## BT_4254 Putative TPR domain protein in Bacteroides thetaiotaomicron

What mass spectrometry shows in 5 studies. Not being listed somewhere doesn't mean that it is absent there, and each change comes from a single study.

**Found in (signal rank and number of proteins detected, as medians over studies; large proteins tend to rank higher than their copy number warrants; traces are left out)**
- cultured cells | no. 440 of 1900 (4 studies, 220 to 610)
- cultured cells (Bacteroides thetaiotaomicron with Agathobacter rectalis) | no. 510 of 2000 (1 study)

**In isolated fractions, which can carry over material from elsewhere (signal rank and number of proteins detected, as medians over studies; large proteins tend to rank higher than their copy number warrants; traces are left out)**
- cultured cells, membranes | no. 130 of 3200 (1 study)

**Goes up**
- Bacteroides thetaiotaomicron VPI-5482 cultures in minimal medium | egg-white protein vs glucose as sole carbon source | 1.9-fold (n=3)
- Bacteroides thetaiotaomicron VPI-5482 cultures in minimal medium | mucin vs glucose as sole carbon source | 2.1-fold (n=3)
- Bacteroides thetaiotaomicron VPI-5482 cultures in minimal medium | soy protein vs glucose as sole carbon source | 2.2-fold (n=3)

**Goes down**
- whole cells of Bacteroides thetaiotaomicron VPI-5482 | rokA (glucokinase) deletion vs wild type | 1.8-fold (n=5)
- whole cells of Bacteroides thetaiotaomicron VPI-5482 | rokA deletion in ppGpp0 background vs ppGpp0 alone | 1.8-fold (n=6)